## RuvB-like helicase (APZ42_022907), Daphnia magna

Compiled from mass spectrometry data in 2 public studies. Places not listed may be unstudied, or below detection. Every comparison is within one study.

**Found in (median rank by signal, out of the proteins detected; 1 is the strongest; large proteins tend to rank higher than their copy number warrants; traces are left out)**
* gut	no. 1600 of 5000 (1 study)
* whole body	no. 1500 of 4400 (1 study)
* whole organism	no. 1400 of 2300 (1 study)